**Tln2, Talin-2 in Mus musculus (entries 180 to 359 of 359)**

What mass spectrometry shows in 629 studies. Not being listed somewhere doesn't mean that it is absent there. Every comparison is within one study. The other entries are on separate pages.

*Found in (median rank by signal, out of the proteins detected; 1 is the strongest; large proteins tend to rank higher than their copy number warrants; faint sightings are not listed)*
• colon epithelium (Mus musculus with Citrobacter rodentium) [no. 2000 of 6300 (1 study)]
• neuroblastoma tumor [no. 2400 of 8200 (2 studies, 1500 to 3300)]
• kidney cortex [no. 1100 of 1700 (2 studies)]
• cecal submucosal edema [no. 1200 of 2100 (1 study)]
• small intestine [no. 2100 of 6000 (2 studies, 1800 to 2400)]
• embryonic cerebral cortex [no. 2100 of 6200 (2 studies, 650 to 3600)]
• LLC cells [no. 2100 of 5500 (1 study)]
• abscess interface (Mus musculus with Staphylococcus aureus) [no. 1300 of 2200 (1 study)]
• astrocytes [no. 2300 of 6800 (2 studies, 1700 to 3000)]
• tail tendon [no. 1400 of 2300 (1 study)]
• lymph node T cells [no. 2400 of 7000 (1 study)]
• oocytes [no. 1700 of 3600 (4 studies, 540 to 3200)]
• lymph node fibroblastic reticular cells [no. 1500 of 2800 (1 study)]
• blood basophils [no. 1800 of 3700 (1 study)]
• GT1-7 cells [no. 1800 of 3700 (1 study)]
• MIN6 cells [no. 2700 of 8300 (1 study)]
• skin [no. 2200 of 5500 (2 studies, 1400 to 2900)]
• intestine [no. 2300 of 6000 (4 studies, 1100 to 3500)]
• back skin [no. 1800 of 3600 (1 study)]
• round spermatids [no. 2300 of 6100 (2 studies, 1900 to 2800)]
• primary myoblasts [no. 2100 of 5000 (2 studies, 2100 to 2200)]
• superior mesenteric artery [no. 1500 of 2400 (1 study)]
• Ba/F3 cells [no. 2300 of 5700 (1 study)]
• bone marrow neutrophils [no. 1800 of 3400 (1 study)]
• embryonic stem cells [no. 2200 of 5100 (22 studies, middle half 1500 to 2700)]
• RAW264.7 cells [no. 1600 of 2800 (1 study)]
• jejunum [no. 2700 of 7600 (2 studies, 1900 to 3500)]
• ovary [no. 2600 of 6900 (2 studies, 1500 to 3700)]
• paw skin [no. 2600 of 6900 (2 studies)]
• aorta [no. 2000 of 4000 (4 studies, 1200 to 2100)]
• aortic root [no. 1600 of 2400 (1 study)]
• naive CD8+ T cells [no. 2200 of 4700 (2 studies, 1700 to 2800)]
• pancreatic islets [no. 2700 of 7200 (4 studies, 1400 to 4800)]
• neural stem cells [no. 2100 of 4000 (3 studies, 360 to 3100)]
• muscle satellite cells [no. 1700 of 2700 (1 study)]
• mammary xenograft tumor (Homo sapiens with Mus musculus) [no. 3000 of 8100 (1 study)]
• 3T3-L1 adipocytes [no. 1900 of 3000 (1 study)]
• sperm [no. 2300 of 4600 (2 studies, 2100 to 2600)]
• BV-2 cells [no. 2700 of 6200 (3 studies, 1400 to 5300)]
• T cells [no. 2300 of 4500 (2 studies, 460 to 4200)]
• mIMCD3 cells [no. 2600 of 5500 (1 study)]
• retinal progenitor cells [no. 2500 of 4700 (1 study)]
• microglia [no. 2800 of 6000 (5 studies, 730 to 4000)]
• peritoneal macrophages [no. 3100 of 6800 (1 study)]
• peritoneal mast cells [no. 2600 of 4700 (1 study)]
• forebrain excitatory neurons [no. 2600 of 4700 (1 study)]
• AML cells [no. 3000 of 5600 (1 study)]
• bone marrow-derived macrophages [no. 3200 of 6300 (4 studies, 210 to 5300)]
• lineage-negative bone marrow cells [no. 2600 of 4000 (1 study)]
• forearm bone [no. 3400 of 6400 (1 study)]
• blood progenitor cells [no. 3900 of 8300 (1 study)]
• peritoneal exudate cells [no. 3000 of 4700 (1 study)]
• femur [no. 3500 of 6200 (1 study)]
• T-cell blasts [no. 2900 of 4100 (1 study)]
• intestinal epithelial cells [no. 3900 of 7300 (1 study)]
• bEnd.3 cells [no. 3400 of 5300 (2 studies, 3300 to 3500)]
• pelvis [no. 3700 of 6100 (1 study)]
• hippocampal graft (Homo sapiens with Mus musculus) [no. 4300 of 7600 (1 study)]
• IMG microglial cells [no. 4500 of 8300 (1 study)]
• BMA3.1A7 cells [no. 3800 of 5500 (1 study)]
• spinal cord macrophages [no. 4900 of 8400 (1 study)]
• cultured microglia [no. 4900 of 7000 (1 study)]

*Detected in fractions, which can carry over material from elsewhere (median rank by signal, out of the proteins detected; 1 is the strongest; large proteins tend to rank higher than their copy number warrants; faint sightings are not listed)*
• hippocampus, FACS-sorted mossy fiber synaptosomes [no. 74 of 2400 (1 study)]
• primary myoblasts, cytoplasm [no. 110 of 3800 (1 study)]
• heart, decellularized extracellular matrix [no. 96 of 2600 (1 study)]
• heart, membranes [no. 180 of 4900 (1 study)]
• cerebral cortex, synaptic fraction [no. 130 of 1700 (1 study)]
• heart left ventricle, soluble fraction [no. 220 of 3800 (1 study)]
• neocortex, 80S ribosomes [no. 180 of 2200 (1 study)]
• cerebral cortex, synaptoneurosomes [no. 300 of 5500 (2 studies, 65 to 530)]
• brain, membranes [no. 270 of 3900 (3 studies, 180 to 800)]
• brain, synaptic vesicles [no. 260 of 3100 (1 study)]
• early differentiated embryonic stem cells, chromatin [no. 310 of 4200 (1 study)]
• gonadal white adipocytes, culture medium [no. 420 of 6900 (1 study)]
• gastrocnemius muscle, soluble fraction [no. 360 of 4300 (1 study)]
• E0771 LM2 cells, plasma membrane [no. 340 of 3300 (1 study)]
• brain, synaptoneurosomes [no. 420 of 4300 (1 study)]
• cerebral cortex, synaptosomes [no. 520 of 6400 (2 studies, 160 to 880)]
• pancreas, soluble fraction [no. 420 of 4000 (1 study)]
• prostate dorsolateral lobe, extracellular matrix [no. 240 of 1200 (1 study)]
• spinal cord, insoluble fraction [no. 430 of 3800 (1 study)]
• cultured cancer cell lines, extracellular vesicles [no. 260 of 1400 (1 study)]
• striatum, crude synaptosomes [no. 210 of 830 (1 study)]
• brain, synaptosomes [no. 310 of 1800 (1 study)]
• brown adipose tissue, mitochondria [no. 520 of 4300 (1 study)]
• striatum synaptosomes, synaptosomes [no. 420 of 2500 (1 study)]
• retina photoreceptor segments, photoreceptor segments [no. 460 of 3000 (1 study)]
• astrocytes, culture medium [no. 530 of 3400 (1 study)]
• hippocampus, synaptosomes [no. 650 of 4900 (4 studies, 160 to 1100)]
• synaptosomes [no. 520 of 3000 (1 study)]
• brain, mitochondria [no. 540 of 3100 (1 study)]
• hippocampus, cytosol [no. 910 of 7800 (1 study)]
• heart, mitochondria [no. 470 of 2000 (1 study)]
• brain endothelial cells, extracellular vesicles [no. 800 of 4900 (1 study)]
• striatum, synaptosomes [no. 1000 of 7800 (1 study)]
• striatum, synaptic membranes [no. 670 of 3000 (1 study)]
• cerebral cortex, cytosol [no. 1100 of 8200 (1 study)]
• retina outer nuclear layer, outer nuclear layer [no. 710 of 3200 (1 study)]
• tail tendon, soluble fraction [no. 670 of 2600 (1 study)]
• C2C12 cells, nucleus [no. 1000 of 5800 (1 study)]
• epiblast stem cells, chromatin [no. 920 of 4000 (1 study)]
• bone marrow, cytoplasm [no. 1300 of 7300 (1 study)]
• bone marrow, membranes [no. 1500 of 8900 (1 study)]
• inferior colliculus, synaptosome-enriched P2 fraction [no. 1100 of 4700 (1 study)]
• embryonic stem cells, chromatin [no. 950 of 3500 (3 studies, 910 to 1700)]
• embryonic stem cells, nucleus [no. 1100 of 4200 (1 study)]
• retina, membranes [no. 1200 of 4200 (1 study)]
• kidney, nuclear extract [no. 1700 of 7200 (1 study)]
• pluripotent stem cells, chromatin [no. 1500 of 5600 (1 study)]
• lung, nuclear extract [no. 1900 of 7400 (1 study)]
• C2C12 cells, cytoplasm [no. 1900 of 6900 (1 study)]
• liver, cytoplasm [no. 1900 of 6600 (1 study)]

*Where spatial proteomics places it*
• actin cytoskeleton [kidney, liver, tibialis anterior muscle]
• plasma membrane [E14TG2a cells]

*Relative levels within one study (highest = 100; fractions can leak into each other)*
• mesangial cells 100, podocytes 95, glomerular endothelial cells 29
• brain 100, kidney 77, liver 52
• heart 100, brain 82, gonadal adipose tissue 75, subcutaneous white adipose tissue 66, down to spleen 20
• dorsal spinal cord 100, sciatic nerve 13, dorsal root ganglion 12, paw skin 4
• posterior presomitic mesoderm 100, anterior presomitic mesoderm 73, somites 47
• fractions of 4T1 cells: small extracellular vesicles 100, motile vesicles 39, blebbisomes 39, large extracellular vesicles 37, down to 2800 g pellet 29

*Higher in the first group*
• anti-IgM (40 h) vs naive — B cells purified from lymph nodes of adult C57BL/6 mice — 1.5-fold (n=3)
• anti-IgM + anti-CD40 (40 h) vs naive — B cells purified from lymph nodes of adult C57BL/6 mice — 1.8-fold (n=3)
• high-fat diet vs normal chow diet — interscapular brown adipose tissue of mice — 1.5-fold (n=4)
• Igf2 GGCT motif deletion vs wild type — C2C12 mouse myoblast cell lysates — 1.5-fold
• Elp3 knockout vs control, both DMSO — mouse EPP2 pancreatic cancer cells with doxycycline-induced Cas9 — 1.7-fold (n=5)
• Ctu1 knockout vs control, both with 50 nM rapamycin — mouse EPP2 pancreatic cancer cells with doxycycline-induced Cas9 — 1.5-fold (n=5)
• Elp3 knockout vs control, both with 50 nM rapamycin — mouse EPP2 pancreatic cancer cells with doxycycline-induced Cas9 — 1.7-fold (n=5)
• high-fat diet-induced obesity vs chow-fed control — inguinal white adipose tissue of adult male C57BL/6J mice — 2.4-fold (n=5)
• unilateral ureteral obstruction vs sham operation — kidney of adult mice — 2.5-fold (n=5)
• 4 weeks vs 1 week of age — kidney of C57BL/6J mice — 1.9-fold (n=10)
• SEKI melanoma xenograft cachexia vs tumour-free controls, females — liver of BALB/c nude mice — 1.5-fold (n=2)
• day 21 vs day 7 of osteogenic differentiation — matrix vesicles isolated from extracellular matrix of MC3T3-E1 mouse osteoblast cultures — 1.4-fold (n=3)
• Tmed6 knockdown vs control — mouse MIN6 pancreatic beta-cells — 1.6-fold (n=4)
• 24 h 2D culture of primary hepatocytes vs whole liver — primary hepatocytes isolated from liver of adult male C57BL/6NTac mice and 2D-cultured vs liver of adult male C57BL/6NTac mice — 3.9-fold (n=8)
• old vs young — back skin of mice — 1.6-fold (n=4)
• early diplotene vs late pachytene spermatocytes — sorted male germ cells from mouse testis — 2.2-fold (n=3)
• high-fat diet vs control diet — subcutaneous white adipose tissue of adult male C57BL/6 mice — 1.7-fold (n=6)
• smooth muscle-specific LRP1 knockout vs wild type — superior mesenteric artery of 14-week-old mice — 1.7-fold (n=4)

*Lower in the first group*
• anti-CD40 + IL-4 (40 h) vs naive — B cells purified from lymph nodes of adult C57BL/6 mice — 1.5-fold (n=3)
• anti-IgM + IL-4 (40 h) vs naive — B cells purified from lymph nodes of adult C57BL/6 mice — 1.7-fold (n=3)
• blastocyst vs full-grown oocyte — blastocysts from C57BL/6J female x PWK/PhJ male mice, cultured in vitro from 8-cell embryos vs full-grown oocytes of C57BL/6J female mice — 1.8-fold (n=2)
• DSS colitis day 10 vs healthy — decellularized extracellular matrix of colon from mice — 1.6-fold (n=5)
• CYLD-deficient vs wild-type, day 4 of reprogramming — mouse embryonic fibroblasts and early iPSC colonies during reprogramming with Yamanaka factors — 1.7-fold (n=3)
• 4 weeks high-fat diet then 4 weeks chow vs 8 weeks regular chow — epididymal visceral white adipose tissue of mice — 4.7-fold (n=5)
• medium from Atg7 knockout adipocytes vs medium from wild type adipocytes, both on high-fat diet — medium conditioned for 24 h by gonadal white adipose tissue adipocytes from high-fat-diet-fed mice — 5.6-fold (n=4)
• ethanol vs untreated, in Bbs4 knockout cells — mouse kidney medullary (KM) cells — quantified only in Bbs4 KO untreated (n=3)
• Slc6a6 (TauT) knockout vs wild type — Lin-negative leukemia stem cells sorted from spleens of leukemic mice — 1.6-fold (n=5)
• hepatocyte-specific HyD-LIR-Venus expression (Alb-Cre) vs HyD-LIR flox/flox control without Cre — livers of 5-week-old HyD-LIR flox/flox mice — 1.7-fold
• CCl4 vs olive oil control — liver of male C57BL/6 mice — 1.4-fold (n=3)
• hepatocyte Tsc1 knockout with RagA GTP vs wild type — livers of adult female mice after 24 h fasting — 1.4-fold (n=4)
• IgE, IL-4 and IL-33 vs untreated — cultured primary mouse mast cells — 1.9-fold (n=4)
• 8F mini-oocytes (day 21) vs in vivo fully grown oocytes — oocyte-like cells (mini-oocytes) induced in culture from mouse embryonic stem cells vs fully grown oocytes collected from ovaries of mice — 1.5-fold (n=3)
• Mfn2 knockout vs control, at 8 weeks — YFP-high sorted Purkinje neurons of mice — 1.9-fold (n=3)
• early pachytene vs zygotene spermatocytes — sorted male germ cells from mouse testis — 1.5-fold (n=3)
• cold (5 °C) vs thermoneutral (30 °C), 3 weeks — subcutaneous white adipose tissue of male C57BL/6J mice — 1.5-fold (n=5)
• Mov10l1 conditional knockout vs littermate control — testes of adult mice — 1.5-fold (n=5)

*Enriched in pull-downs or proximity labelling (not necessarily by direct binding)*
• poly-dG pull-down vs poly-dA pull-down — biotin-poly-dG (15-mer) pull-downs from brain lysate of 16-week-old C57BL/6J mice vs biotin-poly-dA (15-mer) pull-downs from brain lysate of 16-week-old C57BL/6J mice — 7.1-fold (n=2)
• Arl13b-TurboID vs wild type without TurboID — streptavidin pull-downs of biotinylated proteins from brain of adult mice — 28-fold (n=3)
• neurofascin-155-TurboID proximity labelling vs no-TurboID control — streptavidin pull-downs from sternocleidomastoid muscle of biotin-injected mice — quantified only in Nfasc-TurboID (n=2)

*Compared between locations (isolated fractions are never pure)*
• MoVes vs small EVs — extracellular vesicles from mouse 4T1 breast cancer cells — 2.3-fold lower (n=3)
• brain capillary fraction vs whole brain lysate — Mus musculus — 1.6-fold lower (n=4)
• GFP-positive interneurons vs GFP-negative cells, both from sham mice — Mus musculus — 1.8-fold lower (n=6)
• GFP-positive interneurons vs GFP-negative cells, both sham — Mus musculus — 1.8-fold lower (n=6)
• dorsal spinal cord vs dorsal root ganglia — Mus musculus — 8.8-fold higher (n=6)
• cranial vs spinal motor neurons, both untreated at 0 h — Mus musculus — 2.2-fold higher (n=2)
• RFP-positive vs reporter-negative cells — FACS-sorted cells from mouse embryonic stem cell-derived gastruloids — 3.5-fold higher (n=3)
• kidney vs brain — Mus musculus — 1.3-fold lower (n=2)
• kidney vs liver, ZT4 — Mus musculus nuclear extract — 1.5-fold higher (n=3)
• kidney vs liver, ZT7 — Mus musculus nuclear extract — 2-fold higher (n=3)
• liver vs brain — Mus musculus — 1.4-fold lower (n=2)
• liver vs brain — Mus musculus — 1.9-fold lower (n=2)
• lung vs liver, ZT10 — Mus musculus nuclear extract — 1.9-fold higher (n=3)
• mesangial cells vs endothelial cells — Mus musculus — 3.4-fold higher (n=5)
• podocytes vs endothelial cells — Mus musculus — 3.1-fold higher (n=5)
• outer nuclear layer vs photoreceptor segments, in control mice — Mus musculus — 2-fold lower (n=6)
• right atrium vs right ventricle — heart tissue of mice — 1.5-fold higher (n=3)

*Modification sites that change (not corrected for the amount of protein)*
• T146 phosphorylation (Q71LX4): TrkC D240A;D242A knock-in vs wild type — cortex of 4-6 week-old mice — 1.5-fold higher (n=4)
• T146 phosphorylation (Q71LX4): TrkC D240A;D242A knock-in vs wild type — hippocampus of 4-week-old mice — 1.8-fold higher (n=4)
• Y1666 phosphotyrosine (Q71LX4): Fgfr2 lacking exon 18 vs full-length Fgfr2 — mouse NMuMG mammary epithelial cells stably expressing the indicated construct — 2.5-fold lower (n=3)
• Y72 phosphotyrosine (Q71LX4): Fgfr2 lacking exon 18 vs full-length Fgfr2 — mouse NMuMG mammary epithelial cells stably expressing the indicated construct — 3.8-fold higher (n=3)